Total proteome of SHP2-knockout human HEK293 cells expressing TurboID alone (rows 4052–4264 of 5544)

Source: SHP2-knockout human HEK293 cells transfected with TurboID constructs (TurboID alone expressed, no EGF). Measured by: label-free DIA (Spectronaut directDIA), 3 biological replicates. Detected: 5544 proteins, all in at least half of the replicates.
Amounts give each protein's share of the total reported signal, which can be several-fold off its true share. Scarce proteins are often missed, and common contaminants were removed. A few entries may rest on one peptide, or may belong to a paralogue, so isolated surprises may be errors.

4052. A-kinase anchor protein 10, mitochondrial (AKAP10) [O43572] [2.1 ppm]
4053. Prefoldin subunit 4 (PFDN4) [Q9NQP4] [2 ppm]
4054. DnaJ homolog subfamily C member 1 (DNAJC1) [Q96KC8] [2 ppm]
4055. Transcriptional adapter 1 (TADA1) [Q96BN2] [2 ppm]
4056. Pseudouridylate synthase TRUB1 (TRUB1) [Q8WWH5] [2 ppm]
4057. Protein phosphatase Slingshot homolog 3 (SSH3) [Q8TE77] [2 ppm]
4058. Mesoderm induction early response protein 1 (MIER1) [Q8N108] [2 ppm]
4059. UPF0598 protein C8orf82 (C8orf82) [Q6P1X6] [1.9 ppm]
4060. Oxysterol-binding protein-related protein 1 (OSBPL1A) [Q9BXW6] [1.9 ppm]
4061. Protein strawberry notch homolog 1 (SBNO1) [A3KN83] [1.9 ppm]
4062. Tetratricopeptide repeat protein 38 (TTC38) [Q5R3I4] [1.9 ppm]
4063. Tyrosine-protein phosphatase non-receptor type 2 (PTPN2) [P17706] [1.9 ppm]
4064. Leucine-rich repeat and WD repeat-containing protein 1 (LRWD1) [Q9UFC0] [1.9 ppm]
4065. Ubiquitin carboxyl-terminal hydrolase 22 (USP22) [Q9UPT9] [1.9 ppm]
4066. Unconventional myosin-Ie (MYO1E) [Q12965] [1.9 ppm]
4067. Follistatin-related protein 1 (FSTL1) [Q12841] [1.9 ppm]
4068. E3 ubiquitin-protein ligase TRIM65 (TRIM65) [Q6PJ69] [1.9 ppm]
4069. 5'-AMP-activated protein kinase subunit beta-2 (PRKAB2) [O43741] [1.9 ppm]
4070. WD repeat-containing protein 91 (WDR91) [A4D1P6] [1.8 ppm]
4071. Atlastin-1 (ATL1) [Q8WXF7] [1.8 ppm]
4072. Receptor expression-enhancing protein 6 (REEP6) [Q96HR9] [1.8 ppm]
4073. E3 ubiquitin-protein ligase RNF14 (RNF14) [Q9UBS8] [1.8 ppm]
4074. PR domain zinc finger protein 15 (PRDM15) [P57071] [1.8 ppm]
4075. H/ACA ribonucleoprotein complex non-core subunit NAF1 (NAF1) [Q96HR8] [1.8 ppm]
4076. Protein ENL (MLLT1) [Q03111] [1.8 ppm]
4077. Mothers against decapentaplegic homolog 1 (SMAD1) [Q15797] [1.8 ppm]
4078. Lysophosphatidic acid receptor 1 (LPAR1) [Q92633] [1.7 ppm]
4079. Zinc transporter ZIP11 (SLC39A11) [Q8N1S5] [1.7 ppm]
4080. Protein PBDC1 (PBDC1) [Q9BVG4] [1.7 ppm]
4081. Centrosomal protein of 112 kDa (CEP112) [Q8N8E3] [1.7 ppm]
4082. Mitochondrial tRNA methylthiotransferase CDK5RAP1 (CDK5RAP1) [Q96SZ6] [1.7 ppm]
4083. Fanconi anemia group D2 protein (FANCD2) [Q9BXW9] [1.7 ppm]
4084. E3 ubiquitin-protein ligase TRIM21 (TRIM21) [P19474] [1.7 ppm]
4085. Peptidyl-prolyl cis-trans isomerase FKBP14 (FKBP14) [Q9NWM8] [1.7 ppm]
4086. Nucleolus and neural progenitor protein (NEPRO) [Q6NW34] [1.7 ppm]
4087. Protein NDRG2 (NDRG2) [Q9UN36] [1.6 ppm]
4088. Peptidyl-prolyl cis-trans isomerase C (PPIC) [P45877] [1.6 ppm]
4089. Leptin receptor gene-related protein (LEPROT) [O15243] [1.6 ppm]
4090. Bromodomain adjacent to zinc finger domain protein 1A (BAZ1A) [Q9NRL2] [1.6 ppm]
4091. Cdc42 effector protein 1 (CDC42EP1) [Q00587] [1.6 ppm]
4092. Transmembrane anterior posterior transformation protein 1 homolog (TAPT1) [Q6NXT6] [1.6 ppm]
4093. Peroxisomal membrane protein PMP34 (SLC25A17) [O43808] [1.6 ppm]
4094. Cdc42 effector protein 4 (CDC42EP4) [Q9H3Q1] [1.6 ppm]
4095. Lipolysis-stimulated lipoprotein receptor (LSR) [Q86X29] [1.6 ppm]
4096. Tetraspanin-14 (TSPAN14) [Q8NG11] [1.6 ppm]
4097. H(+)/Cl(-) exchange transporter 3 (CLCN3) [P51790] [1.6 ppm]
4098. Methionine--tRNA ligase, mitochondrial (MARS2) [Q96GW9] [1.6 ppm]
4099. MICOS complex subunit MIC25 (CHCHD6) [Q9BRQ6] [1.6 ppm]
4100. Pre-B-cell leukemia transcription factor 2 (PBX2) [P40425] [1.6 ppm]
4101. Cyclin-H (CCNH) [P51946] [1.6 ppm]
4102. ATP-binding cassette sub-family C member 4 (ABCC4) [O15439] [1.6 ppm]
4103. Deoxyribonuclease-1-like 1 (DNASE1L1) [P49184] [1.6 ppm]
4104. Transcription termination factor 2 (TTF2) [Q9UNY4] [1.5 ppm]
4105. Protein transport protein Sec24A (SEC24A) [O95486] [1.5 ppm]
4106. Prolyl 3-hydroxylase 3 (P3H3) [Q8IVL6] [1.5 ppm]
4107. Bifunctional arginine demethylase and lysyl-hydroxylase JMJD6 (JMJD6) [Q6NYC1] [1.5 ppm]
4108. Zinc finger C3H1 domain-containing protein (ZFC3H1) [O60293] [1.5 ppm]
4109. Uncharacterized protein C19orf47 (C19orf47) [Q8N9M1] [1.5 ppm]
4110. TELO2-interacting protein 2 (TTI2) [Q6NXR4] [1.5 ppm]
4111. E3 ubiquitin-protein ligase Praja-2 (PJA2) [O43164] [1.5 ppm]
4112. Phosphatidylserine synthase 2 (PTDSS2) [Q9BVG9] [1.5 ppm]
4113. Myocardin-related transcription factor B (MRTFB) [Q9ULH7] [1.5 ppm]
4114. Protein diaphanous homolog 3 (DIAPH3) [Q9NSV4] [1.4 ppm]
4115. E3 ubiquitin-protein ligase XIAP (XIAP) [P98170] [1.4 ppm]
4116. Transmembrane protein 50A (TMEM50A) [O95807] [1.4 ppm]
4117. Sal-like protein 2 (SALL2) [Q9Y467] [1.4 ppm]
4118. Nonsense-mediated mRNA decay factor SMG8 (SMG8) [Q8ND04] [1.4 ppm]
4119. Ankyrin repeat domain-containing protein SOWAHC (SOWAHC) [Q53LP3] [1.4 ppm]
4120. Protein Dr1 (DR1) [Q01658] [1.4 ppm]
4121. Triple functional domain protein (TRIO) [O75962] [1.4 ppm]
4122. Merlin (NF2) [P35240] [1.4 ppm]
4123. Actin-histidine N-methyltransferase (SETD3) [Q86TU7] [1.4 ppm]
4124. E3 ubiquitin-protein ligase RLIM (RLIM) [Q9NVW2] [1.4 ppm]
4125. E3 ubiquitin-protein ligase listerin (LTN1) [O94822] [1.4 ppm]
4126. Proline-rich protein PRCC (PRCC) [Q92733] [1.4 ppm]
4127. Ethanolaminephosphotransferase 1 (SELENOI) [Q9C0D9] [1.4 ppm]
4128. E3 ubiquitin-protein ligase AMFR (AMFR) [Q9UKV5] [1.4 ppm]
4129. Zinc transporter ZIP9 (SLC39A9) [Q9NUM3] [1.4 ppm]
4130. Pannexin-1 (PANX1) [Q96RD7] [1.4 ppm]
4131. Biogenesis of lysosome-related organelles complex 1 subunit 3 (BLOC1S3) [Q6QNY0] [1.4 ppm]
4132. Angiomotin-like protein 1 (AMOTL1) [Q8IY63] [1.3 ppm]
4133. RNA-binding protein with multiple splicing (RBPMS) [Q93062] [1.3 ppm]
4134. AP-4 complex accessory subunit Tepsin (TEPSIN) [Q96N21] [1.3 ppm]
4135. Endosomal/lysosomal proton channel TMEM175 (TMEM175) [Q9BSA9] [1.3 ppm]
4136. Hyaluronan mediated motility receptor (HMMR) [O75330] [1.3 ppm]
4137. Integrator complex subunit 4 (INTS4) [Q96HW7] [1.3 ppm]
4138. Histone-lysine N-methyltransferase SETD2 (SETD2) [Q9BYW2] [1.3 ppm]
4139. Protein wntless homolog (WLS) [Q5T9L3] [1.3 ppm]
4140. Sarcolemmal membrane-associated protein (SLMAP) [Q14BN4] [1.3 ppm]
4141. Enhancer of polycomb homolog 1 (EPC1) [Q9H2F5] [1.3 ppm]
4142. Kunitz-type protease inhibitor 1 (SPINT1) [O43278] [1.3 ppm]
4143. Peroxisomal ATPase PEX1 (PEX1) [O43933] [1.3 ppm]
4144. Collagen alpha-2(IV) chain (COL4A2) [P08572] [1.3 ppm]
4145. Volume-regulated anion channel subunit LRRC8E (LRRC8E) [Q6NSJ5] [1.3 ppm]
4146. Zinc finger CCCH domain-containing protein 7A (ZC3H7A) [Q8IWR0] [1.3 ppm]
4147. Mediator of RNA polymerase II transcription subunit 30 (MED30) [Q96HR3] [1.3 ppm]
4148. POU domain, class 3, transcription factor 2 (POU3F2) [P20265] [1.3 ppm]
4149. Dedicator of cytokinesis protein 11 (DOCK11) [Q5JSL3] [1.3 ppm]
4150. mRNA (2'-O-methyladenosine-N(6)-)-methyltransferase (PCIF1) [Q9H4Z3] [1.3 ppm]
4151. Endogenous retrovirus group K3 member 1 (ERVK3-1) [B3KNS4] [1.2 ppm]
4152. Gamma-glutamylaminecyclotransferase (GGACT) [Q9BVM4] [1.2 ppm]
4153. LIM domain only protein 7 (LMO7) [Q8WWI1] [1.2 ppm]
4154. GRAM domain-containing protein 4 (GRAMD4) [Q6IC98] [1.2 ppm]
4155. Epidermal growth factor receptor substrate 15 (EPS15) [P42566] [1.2 ppm]
4156. Kelch domain-containing protein 4 (KLHDC4) [Q8TBB5] [1.2 ppm]
4157. E3 ubiquitin-protein ligase HERC2 (HERC2) [O95714] [1.2 ppm]
4158. Glutamine and serine-rich protein 1 (QSER1) [Q2KHR3] [1.2 ppm]
4159. Guanosine-3',5'-bis(diphosphate) 3'-pyrophosphohydrolase MESH1 (HDDC3) [Q8N4P3] [1.2 ppm]
4160. Scaffold protein ILK (ILK) [Q13418] [1.2 ppm]
4161. Soluble calcium-activated nucleotidase 1 (CANT1) [Q8WVQ1] [1.2 ppm]
4162. Transcription termination factor 4, mitochondrial (MTERF4) [Q7Z6M4] [1.2 ppm]
4163. DNA helicase B (HELB) [Q8NG08] [1.1 ppm]
4164. VPS35 endosomal protein-sorting factor-like (VPS35L) [Q7Z3J2] [1.1 ppm]
4165. Mismatch repair endonuclease PMS2 (PMS2) [P54278] [1.1 ppm]
4166. SWI/SNF-related matrix-associated actin-dependent regulator of chromatin subfamily A containing DEAD/H box 1 (SMARCAD1) [Q9H4L7] [1.1 ppm]
4167. Tetratricopeptide repeat protein 17 (TTC17) [Q96AE7] [1.1 ppm]
4168. UPF0696 protein C11orf68 (C11orf68) [Q9H3H3] [1.1 ppm]
4169. Nuclear envelope pore membrane protein POM 121 (POM121) [Q96HA1] [1.1 ppm]
4170. Serine/threonine-protein phosphatase 2A 65 kDa regulatory subunit A beta isoform (PPP2R1B) [P30154] [1.1 ppm]
4171. Arf-GAP with Rho-GAP domain, ANK repeat and PH domain-containing protein 1 (ARAP1) [Q96P48] [1.1 ppm]
4172. SH3 domain-binding protein 1 (SH3BP1) [Q9Y3L3] [1.1 ppm]
4173. Small integral membrane protein 11 (SMIM11) [P58511] [1.1 ppm]
4174. Anaphase-promoting complex subunit 4 (ANAPC4) [Q9UJX5] [1.1 ppm]
4175. Phosphofurin acidic cluster sorting protein 1 (PACS1) [Q6VY07] [1.1 ppm]
4176. Brefeldin A-inhibited guanine nucleotide-exchange protein 2 (ARFGEF2) [Q9Y6D5] [1.1 ppm]
4177. Sialin (SLC17A5) [Q9NRA2] [1.1 ppm]
4178. Centromere protein H (CENPH) [Q9H3R5] [1 ppm]
4179. Presenilin-associated rhomboid-like protein, mitochondrial (PARL) [Q9H300] [1 ppm]
4180. Protein FAM234B (FAM234B) [A2RU67] [1 ppm]
4181. Multiple epidermal growth factor-like domains protein 8 (MEGF8) [Q7Z7M0] [1 ppm]
4182. Type II inositol 1,4,5-trisphosphate 5-phosphatase (INPP5B) [P32019] [1 ppm]
4183. Amyloid beta precursor protein binding family B member 1 (APBB1) [O00213] [1 ppm]
4184. DNA excision repair protein ERCC-6-like (ERCC6L) [Q2NKX8] [1 ppm]
4185. Origin recognition complex subunit 2 (ORC2) [Q13416] [1 ppm]
4186. Mothers against decapentaplegic homolog 4 (SMAD4) [Q13485] [1 ppm]
4187. Actin-binding protein WASF3 (WASF3) [Q9UPY6] [1 ppm]
4188. Zinc finger protein Rlf (RLF) [Q13129] [1 ppm]
4189. Uroporphyrinogen-III synthase (Mgu) [P10746] [1 ppm]
4190. DENN domain-containing protein 10 (DENND10) [Q8TCE6] [0.99 ppm]
4191. Telomere length regulation protein TEL2 homolog (TELO2) [Q9Y4R8] [0.99 ppm]
4192. Probable aminopeptidase NPEPL1 (NPEPL1) [Q8NDH3] [0.97 ppm]
4193. Zinc finger protein 64 (ZFP64) [Q9NTW7] [0.96 ppm]
4194. Cytoskeleton-associated protein 2-like (CKAP2L) [Q8IYA6] [0.96 ppm]
4195. Chromosome transmission fidelity protein 18 homolog (CHTF18) [Q8WVB6] [0.95 ppm]
4196. GDP-Man:Man(3)GlcNAc(2)-PP-Dol alpha-1,2-mannosyltransferase (ALG11) [Q2TAA5] [0.95 ppm]
4197. ADP-ribosylation factor-like protein 10 (ARL10) [Q8N8L6] [0.94 ppm]
4198. Regulatory factor X-associated protein (RFXAP) [O00287] [0.94 ppm]
4199. HAUS augmin-like complex subunit 4 (HAUS4) [Q9H6D7] [0.94 ppm]
4200. U3 small nucleolar RNA-associated protein 4 homolog (UTP4) [Q969X6] [0.94 ppm]
4201. Myeloid leukemia factor 2 (MLF2) [Q15773] [0.93 ppm]
4202. Heat shock factor protein 1 (HSF1) [Q00613] [0.92 ppm]
4203. Proteasome activator complex subunit 4 (PSME4) [Q14997] [0.92 ppm]
4204. WAS protein family homolog 6 (WASH6P) [Q9NQA3] [0.91 ppm]
4205. Chromodomain-helicase-DNA-binding protein 1-like (CHD1L) [Q86WJ1] [0.89 ppm]
4206. Zinc finger protein with KRAB and SCAN domains 1 (ZKSCAN1) [P17029] [0.88 ppm]
4207. RNA-binding protein 47 (RBM47) [A0AV96] [0.87 ppm]
4208. Large ribosomal subunit protein P1 (RPLP1) [P05386] [0.87 ppm]
4209. Paralemmin-1 (PALM) [O75781] [0.86 ppm]
4210. N-acetylgalactosamine-6-sulfatase (GALNS) [P34059] [0.84 ppm]
4211. Glucocorticoid receptor (NR3C1) [P04150] [0.84 ppm]
4212. Splicing factor Cactin (CACTIN) [Q8WUQ7] [0.83 ppm]
4213. Protein phosphatase 1 regulatory subunit 14B (PPP1R14B) [Q96C90] [0.83 ppm]
4214. Cyclic AMP-dependent transcription factor ATF-3 (ATF3) [P18847] [0.82 ppm]
4215. Kinesin-like protein KIF20A (KIF20A) [O95235] [0.81 ppm]
4216. Cyclin-dependent kinase 6 (CDK6) [Q00534] [0.8 ppm]
4217. Ankyrin repeat and KH domain-containing protein 1 (ANKHD1) [Q8IWZ3] [0.79 ppm]
4218. Vacuolar protein sorting-associated protein 33A (VPS33A) [Q96AX1] [0.79 ppm]
4219. FUN14 domain-containing protein 1 (FUNDC1) [Q8IVP5] [0.79 ppm]
4220. Adenine DNA glycosylase (MUTYH) [Q9UIF7] [0.78 ppm]
4221. Transmembrane protein 106B (TMEM106B) [Q9NUM4] [0.76 ppm]
4222. Long-chain fatty acid transport protein 2 (SLC27A2) [O14975] [0.75 ppm]
4223. G patch domain-containing protein 8 (GPATCH8) [Q9UKJ3] [0.72 ppm]
4224. Phosphatidylinositol 4-kinase beta (PI4KB) [Q9UBF8] [0.72 ppm]
4225. Histone-lysine N-methyltransferase SETDB1 (SETDB1) [Q15047] [0.71 ppm]
4226. Ral GTPase-activating protein subunit beta (RALGAPB) [Q86X10] [0.7 ppm]
4227. Protein disulfide isomerase CRELD1 (CRELD1) [Q96HD1] [0.7 ppm]
4228. Zinc finger and BTB domain-containing protein 21 (ZBTB21) [Q9ULJ3] [0.69 ppm]
4229. Nonsense-mediated mRNA decay factor SMG5 (SMG5) [Q9UPR3] [0.68 ppm]
4230. Tripartite motif-containing protein 26 (TRIM26) [Q12899] [0.64 ppm]
4231. CDK2-associated and cullin domain-containing protein 1 (CACUL1) [Q86Y37] [0.64 ppm]
4232. Tetratricopeptide repeat protein 28 (TTC28) [Q96AY4] [0.64 ppm]
4233. Calcium/calmodulin-dependent protein kinase type II subunit gamma (CAMK2G) [Q13555] [0.64 ppm]
4234. Protein DPCD (DPCD) [Q9BVM2] [0.64 ppm]
4235. Transcription factor Dp-1 (TFDP1) [Q14186] [0.63 ppm]
4236. Zinc finger protein 281 (ZNF281) [Q9Y2X9] [0.63 ppm]
4237. Trafficking protein particle complex subunit 5 (TRAPPC5) [Q8IUR0] [0.61 ppm]
4238. Autophagy-related protein 9A (ATG9A) [Q7Z3C6] [0.61 ppm]
4239. Serine/threonine-protein kinase tousled-like 2 (TLK2) [Q86UE8] [0.6 ppm]
4240. Actin-binding protein WASF2 (WASF2) [Q9Y6W5] [0.6 ppm]
4241. Neuronal pentraxin-1 (NPTX1) [Q15818] [0.59 ppm]
4242. Conserved oligomeric Golgi complex subunit 7 (COG7) [P83436] [0.59 ppm]
4243. Protein GPR107 (GPR107) [Q5VW38] [0.58 ppm]
4244. Signal peptidase complex catalytic subunit SEC11C (SEC11C) [Q9BY50] [0.57 ppm]
4245. ATPase MORC2 (MORC2) [Q9Y6X9] [0.56 ppm]
4246. Uncharacterized protein KIAA1671 (KIAA1671) [Q9BY89] [0.55 ppm]
4247. GH3 domain-containing protein (GHDC) [Q8N2G8] [0.55 ppm]
4248. Serine/threonine-protein phosphatase 2A 56 kDa regulatory subunit gamma isoform (PPP2R5C) [Q13362] [0.55 ppm]
4249. Ataxin-7-like protein 3B (ATXN7L3B) [Q96GX2] [0.55 ppm]
4250. Zinc finger protein 121 (ZNF121) [P58317] [0.54 ppm]
4251. Transmembrane emp24 domain-containing protein 3 (TMED3) [Q9Y3Q3] [0.54 ppm]
4252. Lysophospholipase-like protein 1 (LYPLAL1) [Q5VWZ2] [0.54 ppm]
4253. Pleckstrin homology domain-containing family A member 5 (PLEKHA5) [Q9HAU0] [0.53 ppm]
4254. Protein unc-93 homolog B1 (UNC93B1) [Q9H1C4] [0.53 ppm]
4255. FAS-associated death domain protein (FADD) [Q13158] [0.52 ppm]
4256. Plakophilin-4 (PKP4/CTNND2) [Q99569] [0.51 ppm]
4257. Solute carrier family 2, facilitated glucose transporter member 1 (SLC2A1) [P11166] [0.5 ppm]
4258. Protein Smaug homolog 2 (SAMD4B) [Q5PRF9] [0.49 ppm]
4259. Vacuolar protein sorting-associated protein 52 homolog (VPS52) [Q8N1B4] [0.49 ppm]
4260. Bifunctional 3'-5' exonuclease/ATP-dependent helicase WRN (WRN) [Q14191] [0.48 ppm]
4261. Leucine-rich repeat-containing protein 41 (LRRC41) [Q15345] [0.48 ppm]
4262. Heat shock protein beta-8 (HSPB8) [Q9UJY1] [0.48 ppm]
4263. Pre-mRNA-splicing factor SLU7 (SLU7) [O95391] [0.47 ppm]
4264. Ubiquitin-like-conjugating enzyme ATG3 (ATG3) [Q9NT62] [0.43 ppm]